## Clostridioides difficile pupG – Purine nucleoside phosphorylase [Q18B85]

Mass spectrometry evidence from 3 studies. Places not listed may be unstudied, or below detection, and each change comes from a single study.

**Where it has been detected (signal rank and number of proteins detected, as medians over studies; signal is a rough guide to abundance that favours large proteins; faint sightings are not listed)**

- cultured cells  rank 450 of 1600 (3 studies, 330 to 840)
- cultured cells (Clostridioides difficile with Agathobacter rectalis)  rank 580 of 1700 (1 study)

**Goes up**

- co-culture with Agathobacter rectalis vs mono-culture [Clostridioides difficile 630 grown anaerobically in mGAM medium]: 1.6-fold (n=4)